Bacillus subtilis Histidine biosynthesis bifunctional protein HisIE (hisI)

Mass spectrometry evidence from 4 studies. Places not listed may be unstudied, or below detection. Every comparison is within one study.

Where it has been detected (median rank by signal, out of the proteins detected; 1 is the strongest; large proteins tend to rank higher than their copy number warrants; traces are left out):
pellicle biofilm; rank 450 of 2500 (1 study)
spores and germinating cells; rank 580 of 1500 (1 study)

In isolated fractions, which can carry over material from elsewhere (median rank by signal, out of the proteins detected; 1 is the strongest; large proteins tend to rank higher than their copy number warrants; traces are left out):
cultured cells, cytosol; rank 100 of 1100 (1 study)

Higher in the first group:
3% ethanol (60 min) vs untreated [Bacillus subtilis PY79 wild-type cells]: quantified only in WT ethanol (n=3)
3% ethanol (60 min) vs untreated, in stressosome deletion strain [Bacillus subtilis PY79 cells with clean deletion of rsbRA-rsbS and all other stressosome components]: quantified only in Deletion ethanol (n=3)
3% ethanol (60 min) vs untreated, in rsbRA/rsbS stop-codon strain [Bacillus subtilis PY79 cells with stop codons in rsbRA and rsbS and deletion of other stressosome components]: quantified only in Stop ethanol (n=3)